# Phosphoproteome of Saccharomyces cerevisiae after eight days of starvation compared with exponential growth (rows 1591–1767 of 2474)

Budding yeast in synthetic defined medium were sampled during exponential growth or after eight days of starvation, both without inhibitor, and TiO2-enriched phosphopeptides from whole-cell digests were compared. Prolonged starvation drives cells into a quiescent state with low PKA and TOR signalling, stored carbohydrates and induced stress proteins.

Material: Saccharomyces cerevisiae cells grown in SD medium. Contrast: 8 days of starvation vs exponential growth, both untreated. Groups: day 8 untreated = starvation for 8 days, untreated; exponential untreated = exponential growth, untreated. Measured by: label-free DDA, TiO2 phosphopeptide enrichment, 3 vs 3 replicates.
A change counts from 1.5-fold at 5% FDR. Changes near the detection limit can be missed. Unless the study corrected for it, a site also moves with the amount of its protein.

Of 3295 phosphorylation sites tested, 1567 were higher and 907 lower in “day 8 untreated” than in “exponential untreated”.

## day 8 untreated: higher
symbol,residue,protein id,protein name,fold,q
GPB1,S696,Q08886,Guanine nucleotide-binding protein subunit beta 1,3.4-fold,0.0009
CDC24,S9,P11433,Cell division control protein 24,3.4-fold,0.009
TIF4631,S251,P39935,Eukaryotic initiation factor 4F subunit p150,3.4-fold,0.002
TGS1,S285,Q12052,Trimethylguanosine synthase,3.4-fold,0.001
YML018C,S93,Q03730,Uncharacterized vacuolar membrane protein YML018C,3.4-fold,0.001
HRK1,S160,Q08732,Serine/threonine-protein kinase HRK1,3.3-fold,0.007
YMR196W,T1013,Q04336,Uncharacterized protein YMR196W,3.3-fold,0.0005
BZZ1,S472,P38822,Protein BZZ1,3.3-fold,0.004
HBT1,S671,Q07653,Protein HBT1,3.3-fold,0.004
PMA1,S464,P05030,Plasma membrane ATPase 1,3.3-fold,0.001
BRE5,T336,P53741,UBP3-associated protein BRE5,3.3-fold,0.002
CUE5,S348,Q08412,Ubiquitin-binding protein CUE5,3.3-fold,0.007
CTR1,S344,P49573,Copper transport protein CTR1,3.3-fold,0.01
PCL7,S31,P40186,PHO85 cyclin-7,3.3-fold,0.01
AKL1,S496,P38080,Serine/threonine-protein kinase AKL1,3.3-fold,0.005
EEB1,S154,Q02891,Medium-chain fatty acid ethyl ester synthase/esterase 1,3.3-fold,0.005
NUP2,S203,P32499,Nucleoporin NUP2,3.3-fold,0.007
YJL049W,T425,P47048,Uncharacterized protein YJL049W,3.3-fold,0.005
PMA1,S911,P05030,Plasma membrane ATPase 1,3.3-fold,0.0003
PSP1,S34,P50896,Protein PSP1,3.2-fold,0.0007
PKH3,S680,Q03306,Serine/threonine-protein kinase PKH3,3.2-fold,0.006
NPA3,S372,P47122,GPN-loop GTPase 1,3.2-fold,0.006
PUP2,S56,P32379,Proteasome subunit alpha type-5,3.2-fold,0.0007
GPD1,S12,Q00055,Glycerol-3-phosphate dehydrogenase [NAD(+)] 1,3.2-fold,0.001
KEL1,S566,P38853,Kelch repeat-containing protein 1,3.2-fold,0.009
STE20,T207,Q03497,Serine/threonine-protein kinase STE20,3.2-fold,0.001
SUR7,S301,P54003,Protein SUR7,3.2-fold,0.0009
PMA2,S940 and/or T941,P19657,Plasma membrane ATPase 2,3.2-fold,0.0003
TCO89,S138,Q08921,Target of rapamycin complex 1 subunit TCO89,3.2-fold,0.0008
ABP1,S458,P15891,Actin-binding protein,3.2-fold,0.005
PIL1,T14,P53252,Sphingolipid long chain base-responsive protein PIL1,3.2-fold,0.004
SKY1,S366,Q03656,Serine/threonine-protein kinase SKY1,3.2-fold,0.006
YRO2,S302,P38079,Protein YRO2,3.2-fold,0.0009
CRN1,S441,Q06440,Coronin-like protein,3.2-fold,0.004
PAN1,S1253,P32521,Actin cytoskeleton-regulatory complex protein PAN1,3.2-fold,0.007
ITC1,T1255,P53125,Imitation switch two complex protein 1,3.1-fold,0.007
SGT1,S168,Q08446,Protein SGT1,3.1-fold,0.002
TBS1,S483,P38114,Uncharacterized transcriptional regulatory protein TBS1,3.1-fold,0.001
OCA6,T189,Q12454,Putative tyrosine-protein phosphatase OCA6,3.1-fold,0.008
GCS1,S157,P35197,ADP-ribosylation factor GTPase-activating protein GCS1,3.1-fold,0.0004
IPP1,S266,P00817,Inorganic pyrophosphatase,3.1-fold,0.002
GUA1,S124,P38625,GMP synthase [glutamine-hydrolyzing],3.1-fold,0.005
BCY1,T129,P07278,cAMP-dependent protein kinase regulatory subunit,3.1-fold,0.002
MRH1,S289,Q12117,Protein MRH1,3.1-fold,0.0002
KIN1,S660,P13185,Serine/threonine protein kinase KIN1,3.1-fold,0.0006
RCN1,T182,P36054,Calcipressin-like protein,3.1-fold,0.004
VPS53,S790,P47061,Vacuolar protein sorting-associated protein 53,3.1-fold,0.04
SEG1,S461,Q04279,Eisosome protein SEG1,3.1-fold,0.002
MSL5,S93,Q12186,Branchpoint-bridging protein,3.1-fold,0.01
SKI2,T169,P35207,Antiviral helicase SKI2,3.1-fold,0.001
NVJ2,S646,Q06833,Nucleus-vacuole junction protein 2,3.1-fold,0.03
AIM3,S843,P38266,Altered inheritance of mitochondria protein 3,3.1-fold,0.005
RPD3,T394,P32561,Histone deacetylase RPD3,3.1-fold,0.001
TSL1,S147,P38427,Trehalose synthase complex regulatory subunit TSL1,3-fold,0.005
CST6,S396,P40535,ATF/CREB activator 2,3-fold,0.005
POR1,S2,P04840,Non-selective voltage-gated ion channel 1,3-fold,0.003
MSN2,S304,P33748,Zinc finger protein MSN2,3-fold,0.004
EFT1,T763,P32324,Elongation factor 2,3-fold,0.007
ARA1,T151,P38115,D-arabinose dehydrogenase [NAD(P)+] heavy chain,3-fold,0.005

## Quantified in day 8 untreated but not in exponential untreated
gene,residue,accession,protein,replicates detected
BDF2,S273,Q07442,Bromodomain-containing factor 2,3/3
SAM2,S236,P19358,S-adenosylmethionine synthase 2,3/3
TPM1,S17,P17536,Tropomyosin-1,3/3
CWC27,T251,Q02770,Peptidyl-prolyl isomerase CWC27,3/3
PKC1,S93,P24583,Protein kinase C-like 1,3/3
YPK9,S104,Q12697,Vacuolar cation-transporting ATPase YPK9,3/3
EAP1,T302,P36041,Protein EAP1,3/3
YOR019W,S614,Q99248,Uncharacterized protein YOR019W,3/3
HRK1,T150 and/or S152,Q08732,Serine/threonine-protein kinase HRK1,3/3
REP2,S247,P03872,Partitioning protein REP2,3/3
SIN3,S954,P22579,Transcriptional regulatory protein SIN3,3/3
HBT1,S423,Q07653,Protein HBT1,3/3
OSH2,T1146 and/or T1148 and/or S1151,Q12451,Oxysterol-binding protein homolog 2,3/3
SWA2,S548,Q06677,Auxilin-like clathrin uncoating factor SWA2,3/3
CDC48,S12,P25694,Cell division control protein 48,3/3
FYV8,S384,P46949,Protein FYV8,3/3
VPS1,S599,P21576,Vacuolar protein sorting-associated protein 1,3/3
CHS1,S287,P08004,Chitin synthase 1,3/3
ATG21,T213,Q02887,Autophagy-related protein 21,3/3
DCP2,S869,P53550,m7GpppN-mRNA hydrolase,3/3
KNS1,S583,P32350,Dual specificity protein kinase KNS1,3/3
GLC3,S190,P32775,"1,4-alpha-glucan-branching enzyme",3/3
MET4,S528,P32389,Transcriptional activator of sulfur metabolism MET4,3/3
NOP56,S159,Q12460,Nucleolar protein 56,3/3
CCL1,S296,P37366,Cyclin CCL1,3/3
LSB3,S435,P43603,LAS seventeen-binding protein 3,3/3
ESF2,S13 and/or S14,P53743,Pre-rRNA-processing protein ESF2,3/3
RIM8,S233,P53179,pH-response regulator protein palF/RIM8,3/3
SSF2,T15,Q12153,Ribosome biogenesis protein SSF2,3/3
RPG1,S691,P38249,Eukaryotic translation initiation factor 3 subunit A,3/3
ROM2,S182,P51862,RHO1 GDP-GTP exchange protein 2,3/3
AIM21,S61,P40563,Altered inheritance of mitochondria protein 21,3/3
MDS3,S1486,P53094,Negative regulator of sporulation MDS3,3/3
SOL2,S42,P37262,6-phosphogluconolactonase-like protein 2,3/3
SWI3,T91,P32591,SWI/SNF complex subunit SWI3,3/3
HAL1,T144,Q01766,Halotolerance protein HAL1,3/3
TUS1,S135,Q06412,Rho1 guanine nucleotide exchange factor TUS1,3/3
CCL1,S319,P37366,Cyclin CCL1,3/3
AHA1,S173,Q12449,Hsp90 co-chaperone AHA1,3/3
MPT5,S662,P39016,Suppressor protein MPT5,3/3
SDS24,T92,P38314,Protein SDS24,3/3
MDV1,S29,P47025,Mitochondrial division protein 1,3/3
JEN1,S603 and/or S606,P36035,Carboxylic acid transporter protein homolog,3/3
VID30,S920,P53076,GID complex subunit 1,3/3
SAK1,S692,P38990,SNF1-activating kinase 1,3/3
FAB1,S1967,P34756,1-phosphatidylinositol 3-phosphate 5-kinase FAB1,3/3
YGR126W,S191,P53274,Uncharacterized protein YGR126W,3/3
RIM15,S38,P43565,Serine/threonine-protein kinase RIM15,3/3
CPR1,S147,P14832,Peptidyl-prolyl cis-trans isomerase,3/3
NUM1,S658,Q00402,Nuclear migration protein NUM1,3/3
ESC1,S1527,Q03661,Silent chromatin protein ESC1,3/3
NOT3,S798,P06102,General negative regulator of transcription subunit 3,3/3
MSC3,S53,Q05812,Meiotic sister-chromatid recombination protein 3,3/3
CTR1,T328 and/or T329,P49573,Copper transport protein CTR1,3/3
HOM3,S332,P10869,Aspartokinase,3/3
APM1,T161,Q00776,AP-1 complex subunit mu-1-I,3/3
GLK1,S2,P17709,Glucokinase-1,3/3
AZF1,S227,P41696,Transcription factor AZF1,3/3
YKL050C,S460,P35736,Uncharacterized protein YKL050C,3/3

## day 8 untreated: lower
gene,site,protein id,protein name,fold,q
DIG2,S225,Q03373,Down-regulator of invasive growth 2,3.1-fold,0.002
TY1B-PL,S36,Q12414,Transposon Ty1-PL Gag-Pol polyprotein,3.1-fold,0.02
MHP1,S309,P43638,MAP-homologous protein 1,3-fold,0.02
SSZ1,S480,P38788,Ribosome-associated complex subunit SSZ1,3-fold,0.004
PHO4,S242,P07270,Phosphate system positive regulatory protein PHO4,3-fold,0.03
SMI1,S200,P32566,Cell wall assembly regulator SMI1,3-fold,0.001
FTH1,S116,P38310,Iron transporter FTH1,3-fold,0.02
EDE1,T251,P34216,EH domain-containing and endocytosis protein 1,3-fold,0.003
RPB9,S40,P27999,DNA-directed RNA polymerase II subunit RPB9,3-fold,0.03
OSH2,S422,Q12451,Oxysterol-binding protein homolog 2,3-fold,0.004
RPL27B,S105,P0C2H7,Large ribosomal subunit protein eL27B,3-fold,0.003
TEF1,S394,P02994,Elongation factor 1-alpha,3-fold,0.009
YMR102C,S709,Q03177,WD repeat-containing protein YMR102C,3-fold,0.003
PDR12,S56,Q02785,ATP-dependent permease PDR12,3-fold,0.0004
ORM1,S29,P53224,Protein ORM1,3-fold,0.0009
SIS2,S56,P36024,Phosphopantothenoylcysteine decarboxylase subunit SIS2,3-fold,0.006
CBF5,S395,P33322,H/ACA ribonucleoprotein complex subunit CBF5,3-fold,0.004
IST2,S767,P38250,Increased sodium tolerance protein 2,2.9-fold,0.003
EFR3,S735,Q03653,Protein EFR3,2.9-fold,0.01
RGA1,T278,P39083,Rho-type GTPase-activating protein 1,2.9-fold,0.008
BNI1,S1170,P41832,Protein BNI1,2.9-fold,0.0006
ENB1,S7,Q08299,Siderophore iron transporter ENB1,2.9-fold,0.02
SAS10,S339,Q12136,Something about silencing protein 10,2.9-fold,0.0006
NUP60,T460,P39705,Nucleoporin NUP60,2.9-fold,0.001
YTA7,S259,P40340,ATPase histone chaperone YTA7,2.9-fold,0.002
SEC18,S226,P18759,Vesicular-fusion protein SEC18,2.9-fold,0.001
MOB1,S80,P40484,DBF2 kinase activator protein MOB1,2.9-fold,0.004
MUK1,S526,Q02866,Protein MUK1,2.9-fold,0.004
YLR257W,S121,Q06146,Uncharacterized protein YLR257W,2.9-fold,0.005
SPT6,S134,P23615,Transcription elongation factor SPT6,2.9-fold,0.0006
VHS2,S172,P40463,Protein VHS2,2.9-fold,0.0006
YGR054W,S564,P53235,Eukaryotic translation initiation factor 2A,2.9-fold,0.0006
TFG1,S515,P41895,Transcription initiation factor IIF subunit alpha,2.9-fold,0.007
SEG1,T675,Q04279,Eisosome protein SEG1,2.9-fold,0.007
TIF3,S71,P34167,Eukaryotic translation initiation factor 4B,2.9-fold,0.002
PTP3,S368,P40048,Tyrosine-protein phosphatase 3,2.9-fold,0.006
SCP1,S11,Q08873,Transgelin,2.8-fold,0.006
IDS2,S130,P46958,IME2-dependent-signaling protein,2.8-fold,0.01
YDR341C,S15,Q05506,"Arginine--tRNA ligase, cytoplasmic",2.8-fold,0.009
SIP1,S206,P32578,SNF1 protein kinase subunit beta-1,2.8-fold,0.003
ORC1,S237,P54784,Origin recognition complex subunit 1,2.8-fold,0.004
CLA4,S351,P48562,Serine/threonine-protein kinase CLA4,2.8-fold,0.004
ASK1,S155,P35734,DASH complex subunit ASK1,2.8-fold,0.009
NDC80,T54,P40460,Kinetochore protein NDC80,2.8-fold,0.02
IML1,S680,P47170,Vacuolar membrane-associated protein IML1,2.8-fold,0.002
SSN2,S375,P38931,Mediator of RNA polymerase II transcription subunit 13,2.7-fold,0.01
FAR10,S16,Q06001,Factor arrest protein 10,2.7-fold,0.003
SKI2,S209,P35207,Antiviral helicase SKI2,2.7-fold,0.001
SET3,S207,P36124,SET domain-containing protein 3,2.7-fold,0.03
MAF1,S90,P41910,Repressor of RNA polymerase III transcription MAF1,2.7-fold,0.002
JIP4,S510,Q03361,Uncharacterized protein JIP4,2.7-fold,0.004
CDC25,S596,P04821,Cell division control protein 25,2.7-fold,0.003
ECM3,S300,Q99252,Protein ECM3,2.7-fold,0.004
MDS3,S698,P53094,Negative regulator of sporulation MDS3,2.7-fold,0.01
SBE22,S517,P38814,Protein SBE22,2.7-fold,0.01
KIN1,S979,P13185,Serine/threonine protein kinase KIN1,2.7-fold,0.009
PSP2,S238,P50109,Protein PSP2,2.7-fold,0.04
ALY1,S573,P36117,Arrestin-related trafficking adapter 6,2.7-fold,0.008
CDC13,S336,P32797,Cell division control protein 13,2.7-fold,0.01